# XP_013833854.1 – serpin A3-8, Sus scrofa

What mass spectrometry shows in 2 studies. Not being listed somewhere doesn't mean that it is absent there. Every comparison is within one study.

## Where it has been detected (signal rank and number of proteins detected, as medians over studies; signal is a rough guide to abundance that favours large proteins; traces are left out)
- skeletal muscle  #160 of 1800 (2 studies, 110 to 220)
- triceps brachii muscle  #160 of 950 (1 study)
- heart  #240 of 1300 (2 studies, 200 to 280)
- skeletal muscle (thigh)  #290 of 1700 (1 study)
- skeletal muscle (upper arm)  #350 of 1600 (1 study)
- biceps femoris muscle  #330 of 910 (1 study)

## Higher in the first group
- skeletal muscle of domestic pigs; DMD exon 52 deletion vs wild type, 4 months old: 1.6x (n=4)